== Saccharomyces cerevisiae BER1 (SRR1-like protein BER1) ==

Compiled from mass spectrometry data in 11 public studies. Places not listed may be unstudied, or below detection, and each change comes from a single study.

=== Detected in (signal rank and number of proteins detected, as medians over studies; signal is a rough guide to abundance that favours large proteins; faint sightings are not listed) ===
cultured cells	no. 2600 of 3900 (9 studies, middle half 1700 to 2700)

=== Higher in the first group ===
Saccharomyces cerevisiae chemostat cultures at dilution rate 0.2 per hour; nitrogen limitation (C/N 30) vs carbon limitation: 1.6-fold (n=2)
Saccharomyces cerevisiae chemostat cultures at dilution rate 0.2 per hour; nitrogen limitation (C/N 50) vs carbon limitation: 2.2-fold (n=2)
Saccharomyces cerevisiae chemostat cultures at dilution rate 0.2 per hour; nitrogen limitation (C/N 115) vs carbon limitation: 3-fold (n=2)

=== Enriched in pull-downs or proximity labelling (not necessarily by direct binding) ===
anti-FLAG pull-downs from Saccharomyces cerevisiae cells; FLAG-tagged Jlp2 pull-down vs HA-tagged Jlp2 control: 11-fold (n=4)

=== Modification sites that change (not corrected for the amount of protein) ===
S229 phosphorylation (Q06688): Saccharomyces cerevisiae wild-type cells grown in synthetic dextrose complete medium; nitrogen starvation vs exponential growth, wild type: 9.8-fold lower (n=6)